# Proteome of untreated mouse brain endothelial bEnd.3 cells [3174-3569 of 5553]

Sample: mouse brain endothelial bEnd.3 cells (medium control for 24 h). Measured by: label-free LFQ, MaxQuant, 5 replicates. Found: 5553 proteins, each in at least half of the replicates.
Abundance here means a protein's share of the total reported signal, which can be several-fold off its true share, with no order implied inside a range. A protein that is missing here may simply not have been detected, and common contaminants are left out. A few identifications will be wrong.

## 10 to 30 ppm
* Abcb8 [Q9CXJ4]
* Abhd12 [Q99LR1]
* Abhd16a [Q9Z1Q2]
* Acad11 [Q80XL6]
* Acot8 [P58137]
* Acsf3 [Q3URE1]
* Adgrl2 [Q8JZZ7]
* Adgrl4 [Q923X1]
* Aga [Q64191]
* Agpat4 [Q8K4X7]
* Ahsa2 [Q8N9S3]
* Ak1 [Q9R0Y5]
* Akr1c14 [Q91WT7]
* Alas1 [Q8VC19]
* Alcam [Q61490]
* Anln [Q8K298]
* Antxr2 [Q6DFX2]
* Ap1s1 [P61967]
* Ap3s1 [Q9DCR2]
* Ap3s2 [Q8BSZ2]
* App [P12023]
* Arfgap3 [Q9D8S3]
* Arfgef1 [G3X9K3]
* Arhgef5 [E9Q7D5]
* Armcx2 [Q6A058]
* Ash2l [Q91X20]
* Atad2 [Q8CDM1]
* Aup1 [P70295]
* Bcl2l1 [Q64373]
* Bnip1 [Q6QD59]
* Bola1 [Q9D8S9]
* Capn5 [O08688]
* Card19 [Q9D1I2]
* Cbfb [Q08024]
* Cc2d1a [Q8K1A6]
* Ccdc124 [Q9D8X2]
* Ccdc88c [Q6VGS5]
* Ccnk [O88874]
* Cd2bp2 [Q9CWK3]
* Cd47 [Q61735]
* Cdc40 [Q9DC48]
* Cdk12 [Q14AX6]
* Cdk2ap1/Cdk2ap2 [O35207]
* Cdkn2aip [Q8BI72]
* Cebpz [P53569]
* Cggbp1 [Q8BHG9]
* Chd1 [P40201]
* Chd8 [Q09XV5]
* Chid1 [Q922Q9]
* Chm [Q9QXG2]
* Chmp7 [Q8R1T1]
* Chp1 [P61022]
* Chuk [Q60680]
* Ciao1 [Q99KN2]
* Clcc1 [Q99LI2]
* Cmpk2 [Q3U5Q7]
* Cmss1 [Q9CZT6]
* Commd2 [Q8BXC6]
* Commd4 [Q9CQ02]
* Commd8 [Q9CZG3]
* Coq9 [Q8K1Z0]
* Cox18 [Q8VC74]
* Cpd [O89001]
* Cpsf4 [Q8BQZ5]
* Cpsf7 [Q8BTV2]
* Cr1l [Q64735]
* Cuta [Q9CQ89]
* Cxcl12 [P40224]
* Cybc1 [Q3TYS2]
* Cyth3 [O08967]
* Dars2 [Q8BIP0]
* Dctn6 [Q9WUB4]
* Ddx10 [Q80Y44]
* Ddx50 [Q99MJ9]
* Ddx51 [Q6P9R1]
* Dennd4c [A6H8H2]
* Dgke [Q9R1C6]
* Dimt1 [Q9D0D4]
* Dip2b [Q3UH60]
* Dnaja4 [Q9JMC3]
* Dnajb12 [Q9QYI4]
* Dnajc19 [Q9CQV7]
* Dock8 [Q8C147]
* Dpf2 [Q61103]
* Dph5 [Q9CWQ0]
* Dph6 [Q9CQ28]
* Dtd2 [Q8BHA3]
* Dtx3l [Q3UIR3]
* Efhd2 [Q9D8Y0]
* Eipr1 [Q8K0G5]
* Emc4 [Q9CZX9]
* Emg1 [O35130]
* Eml1 [Q05BC3]
* Ensa [P60840]
* Epha2 [Q03145]
* Exoc3l1 [Q8BI71]
* Exoc6 [Q8R313]
* Exosc2 [Q8VBV3]
* Exosc4 [Q921I9]
* Exosc9 [Q9JHI7]
* Faf1 [P54731]
* Fam136a [Q9CR98]
* Fam3c [Q91VU0]
* Fanci [Q8K368]
* Fbxo22 [Q78JE5]
* Fbxo3 [Q9DC63]
* Fcho2 [Q3UQN2]
* Focad [A2AKG8]
* Fstl1 [Q62356]
* Fxn [O35943]
* Gabarapl2 [P60521]
* Gadd45gip1 [Q9CR59]
* Gamt [O35969]
* Gatd1 [Q8BFQ8]
* Gemin4 [Q6P6L6]
* Gipc1 [Q9Z0G0]
* Glmp [Q9JHJ3]
* Gnb4 [P29387]
* Gng11 [P61953]
* Gng2 [P63213]
* Gnl2 [Q99LH1]
* Gpatch8 [A2A6A1]
* Grhpr [Q91Z53]
* Gsk3a [Q2NL51]
* Gstk1 [Q9DCM2]
* Gtf2a1 [Q99PM3]
* Gtf2b [P62915]
* Gtf3c1 [Q8K284]
* H2ac21 [Q64522]
* Hars2 [Q99KK9]
* Hdhd2 [Q3UGR5]
* Heatr5a [Q5PRF0]
* Hnrnph3 [D3Z3N4]
* Hs1bp3 [Q3TC93]
* Hsbp1 [Q9CQZ1]
* Hspa2 [P17156]
* Htatip2 [Q9Z2G9]
* Htatsf1 [Q8BGC0]
* Ilkap [Q8R0F6]
* IntS13 [Q8QZV7]
* Ints2 [Q80UK8]
* Ipo8 [Q7TMY7]
* Iqgap2 [Q3UQ44]
* Iqgap3 [F8VQ29]
* Isca1 [Q9D924]
* Itpr2 [Q9Z329]
* Jak1 [P52332]
* Kdelr2 [Q9CQM2]
* Kdm3b [Q6ZPY7]
* Kif3a [P28741]
* Kpna1 [Q60960]
* Lancl1 [O89112]
* Lars2 [Q8VDC0]
* Lcmt1 [A2RTH5]
* Ldah [Q8BVA5]
* Lgals8 [Q9JL15]
* Lonp2 [Q9DBN5]
* Lrch1 [P62046]
* Lrrc57 [Q9D1G5]
* Lyn [P25911]
* Lyplal1 [Q3UFF7]
* Macroh2a2 [Q8CCK0]
* Maea [Q4VC33]
* Maged2 [Q9ER67]
* Maip1 [Q8BHE8]
* Man1b1 [A2AJ15]
* Mapkapk2 [P49138]
* Marchf5 [Q3KNM2]
* Mark2 [Q05512]
* Mavs [Q8VCF0]
* Mbd2 [Q9Z2E1]
* Mcl1 [P97287]
* Mettl16 [Q9CQG2]
* Mettl27 [Q8BY07]
* Mfn1 [Q811U4]
* Mgst1 [Q91VS7]
* Mical1 [Q8VDP3]
* Mien1 [Q9CQ86]
* Minpp1 [Q9Z2L6]
* Mndal [D0QMC3]
* Mob2 [Q8VI63]
* Morf4l1 [P60762]
* Mrpl22 [Q8BU88]
* Mrpl24 [Q9CQ06]
* Mrpl40 [Q9Z2Q5]
* Mrpl43 [Q99N89]
* Mrpl50 [Q8VDT9]
* Mrps15 [Q9DC71]
* Mrps17 [Q9CQE3]
* Mrps18b [Q99N84]
* Mrps2 [Q924T2]
* Mrps34 [Q9JIK9]
* Mrps6 [P58064]
* Mrrf [Q9D6S7]
* Mtfr1l [Q9CWE0]
* Mtmr6 [Q8VE11]
* Mtnd5 [P03921]
* Myd88 [P22366]
* Myt1l [P97500]
* Naa20 [P61600]
* Naa35 [Q6PHQ8]
* Ncbp3 [Q8BZR9]
* Ncdn [Q9Z0E0]
* Nckipsd [Q9ESJ4]
* Ndrg3 [Q9QYF9]
* Ndufa2 [Q9CQ75]
* Ndufa7 [Q9Z1P6]
* Ndufb7 [Q9CR61]
* Necap1 [Q9CR95]
* Nelfa [Q8BG30]
* Nfia [Q02780]
* Nfib [P97863]
* Nherf1 [P70441]
* Nid1 [P10493]
* Nkap/Nkapl [Q9D0F4]
* Nop14 [Q8R3N1]
* Nop53 [Q8BK35]
* Npr1 [P18293]
* Nr3c1 [P06537]
* Nsa2 [Q9CR47]
* Nubp2 [Q9R061]
* Nynrin [Q5DTZ0]
* Osbpl10 [S4R1M9]
* Osbpl11 [Q8CI95]
* Parp14 [Q2EMV9]
* Pcbd2 [Q9CZL5]
* Pcnt [P48725]
* Pde6d [O55057]
* Pdpk1 [Q9Z2A0]
* Pdzd8 [B9EJ80]
* Pex14 [Q9R0A0]
* Pggt1b [Q8BUY9]
* Pi4kb [Q8BKC8]
* Pigg [D3Z3Y1]
* Pigt [Q8BXQ2]
* Pip4p2 [Q9CZX7]
* Pisd [Q8BSF4]
* Plekhg1 [Q3UX37]
* Plpp1 [Q61469]
* Pnkd [Q69ZP3]
* Polr1c [P52432]
* Polr2g [P62488]
* Polr2i [P60898]
* Polr2j [O08740]
* Polr2l [P62876]
* Pomp [Q9CQT5]
* Ppat [Q8CIH9]
* Ppil3 [Q9D6L8]
* Ppil4 [Q9CXG3]
* Ppp4r3b [Q922R5]
* Pqbp1 [Q91VJ5]
* Praf2 [Q9JIG8]
* Prc1 [Q99K43]
* Prkcd [P28867]
* Prmt3 [Q922H1]
* Prmt6 [Q6NZB1]
* Prorsd1 [Q9D820]
* Psmb10 [O35955]
* Psmb8 [P28063]
* Psmd10 [Q9Z2X2]
* Psme4 [Q5SSW2]
* Psmf1 [Q8BHL8]
* Psmg1 [Q9JK23]
* Ptgr2 [Q8VDQ1]
* Ptpn14 [Q62130]
* Ptpra [P18052]
* Pwp2 [Q8BU03]
* QNG1 [G3X8U3]
* Qtrt1 [Q9JMA2]
* Rab22a [P35285]
* Rab4b [Q91ZR1]
* Rap2c [Q8BU31]
* Raph1 [F2Z3U3]
* Rars2 [Q3U186]
* Rbbp5 [Q8BX09]
* Rbbp6 [P97868]
* Rbm19 [Q8R3C6]
* Rbm27 [Q5SFM8]
* Rbp7 [Q9EPC5]
* Rfc1 [P35601]
* Rfc5 [Q9D0F6]
* Rgs3 [Q9DC04]
* Rhob [P62746]
* Ric8a [Q3TIR3]
* Rin3 [P59729]
* Riok3 [Q9DBU3]
* Rnf2 [Q9CQJ4]
* Rnf214 [Q8BFU3]
* Rp2 [Q9EPK2]
* Rpa3 [Q9CQ71]
* Rprd2 [Q6NXI6]
* Rps6ka1 [P18653]
* Rtl8b [Q9D1F0]
* Saal1 [Q9D2C2]
* Scamp2 [Q9ERN0]
* Sccpdh [Q8R127]
* Sco2 [Q8VCL2]
* Scrn3 [Q3TMH2]
* Secisbp2l [Q6A098]
* Sel1l [Q9Z2G6]
* Setd7 [Q8VHL1]
* Sh2d3c [Q9QZS8]
* Sh3bgrl2 [Q8BG73]
* Slc14a1 [Q8VHL0]
* Slc30a1 [Q60738]
* Slc33a1 [Q99J27]
* Slc35b1 [P97858]
* Slc38a10 [Q5I012]
* Slc4a1ap [E9PX68]
* Smad4 [P97471]
* Smarce1 [O54941]
* Smdt1 [Q9DB10]
* Smyd5 [Q3TYX3]
* Snf8 [Q9CZ28]
* Snx4 [Q91YJ2]
* Spart [Q8R1X6]
* Ssbp1 [Q9CYR0]
* Ssu72 [Q9CY97]
* Stambp [Q9CQ26]
* Stim2 [P83093]
* Sting1 [Q3TBT3]
* Stk25 [Q9Z2W1]
* Stk38 [Q91VJ4]
* Sts [P50427]
* Syne2 [Q6ZWQ0]
* Taco1 [Q8K0Z7]
* Tamalin [Q9JJA9]
* Taok2 [Q6ZQ29]
* Tap1 [P21958]
* Tbc1d10b [Q8BHL3]
* Tbc1d17 [Q8BYH7]
* Tbc1d23 [Q8K0F1]
* Tbc1d4 [Q8BYJ6]
* Tbl2 [Q9R099]
* Tbrg4 [Q91YM4]
* Thumpd3 [P97770]
* Thyn1 [Q91YJ3]
* Tie1 [Q06806]
* Timm23 [Q9WTQ8]
* Timm9 [Q9WV98]
* Tln2 [Q71LX4]
* Tmem120a [Q8C1E7]
* Tmem181a [Q3U3W2]
* Tmf1 [B9EKI3]
* Tnxb [E9Q2T3]
* Tor1a [Q9ER39]
* Tox4 [Q8BU11]
* Trappc13 [Q3TIR1]
* Trappc4 [Q9ES56]
* Trappc5 [Q9CQA1]
* Trappc6b [Q9D289]
* Trim32 [Q8CH72]
* Trim56 [Q80VI1]
* Trio [Q0KL02]
* Trir [Q9D735]
* Trmt10a [Q8C1Z8]
* Trmt1l [A2RSY6]
* Trp53i11 [Q4QQM4]
* Tsc22d4 [Q9EQN3]
* Tspan9 [Q8BJU2]
* Tsr1 [Q5SWD9]
* Ttc1 [Q91Z38]
* Ttc9c [Q810A3]
* Tubgcp2 [Q921G8]
* Txn2 [P97493]
* Ube2e1 [P52482]
* Ube2g2 [P60605]
* Ube2q1 [Q7TSS2]
* Ube2v2 [Q9D2M8]
* Ubxn6 [Q99PL6]
* Unk [Q8BL48]
* Ushbp1 [Q8R370]
* Usp34 [Q6ZQ93]
* Usp8 [Q80U87]
* Utp18 [Q5SSI6]
* Utp3 [Q9JI13]
* Utp6 [Q8VCY6]
* Vipas39 [Q8BGQ1]
* Vmp1 [Q99KU0]
* Vps18 [Q8R307]
* Vps33b [P59016]
* Vwf [Q8CIZ8]
* Washc1 [Q8VDD8]
* Washc3 [Q9CR27]
* Wdr74 [Q8VCG3]
* Wdr75 [Q3U821]
* Wtap [Q9ER69]
* Wwc2 [Q6NXJ0]
* Yif1b [Q9CX30]
* Ythdf1 [P59326]
* Ythdf2 [Q91YT7]
* Zc3h18 [Q0P678]
* Zc3hc1 [Q80YV2]
* Zdhhc17 [Q80TN5]
* Znf148 [Q61624]
* Znrd2 [P56873]